## GSK3B co-immunoprecipitation from DMSO-treated human HCT116 colorectal cancer cells

Glycogen synthase kinase-3 beta (GSK3B) was immunoprecipitated with a mouse monoclonal antibody from human HCT116 colorectal cancer cells given DMSO (vehicle) for 30 minutes. The comparison is against a mouse isotype IgG control pull-down. GSK3B is a serine/threonine kinase that, among many roles, phosphorylates beta-catenin within the AXIN1-based destruction complex.

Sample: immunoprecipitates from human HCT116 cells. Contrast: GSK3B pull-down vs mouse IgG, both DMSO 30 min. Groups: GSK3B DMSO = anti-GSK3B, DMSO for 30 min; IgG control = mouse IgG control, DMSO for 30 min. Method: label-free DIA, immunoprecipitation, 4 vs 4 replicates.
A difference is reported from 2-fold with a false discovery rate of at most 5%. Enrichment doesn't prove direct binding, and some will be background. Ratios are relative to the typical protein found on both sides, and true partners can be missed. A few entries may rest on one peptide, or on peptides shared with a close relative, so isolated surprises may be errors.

Of 2913 proteins tested, 12 were enriched.

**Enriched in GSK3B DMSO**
symbol,accession,protein_name,fold_change,replicates_agreeing
GSK3B,P49841,Glycogen synthase kinase-3 beta,570x,4/4
FAM83D,Q9H4H8,Protein FAM83D,12x,4/4
HMMR,O75330,Hyaluronan mediated motility receptor,11x,4/4
LSM14A,Q8ND56,Protein LSM14 homolog A,8x,4/4
RAD54B,Q9Y620,DNA repair and recombination protein RAD54B,6.1x,4/4

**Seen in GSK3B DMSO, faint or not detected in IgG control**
gene_name,accession,description,replicates_detected
GSKIP,Q9P0R6,GSK3B-interacting protein,4/4
PDIA5,Q14554,Protein disulfide-isomerase A5,4/4
SARNP,P82979,SAP domain-containing ribonucleoprotein,4/4
TTC4,O95801,Tetratricopeptide repeat protein 4,4/4
PPP1R2,P41236,Protein phosphatase inhibitor 2,4/4
FBXO7,Q9Y3I1,F-box only protein 7,4/4
NUFIP1,Q9UHK0,FMR1-interacting protein NUFIP1,4/4

The bait GSK3B is enriched several hundred-fold. Enriched partners include the established GSK3 regulator GSKIP, the GSK3 substrate protein phosphatase inhibitor 2 (PPP1R2), and the HSP90 co-chaperone TTC4.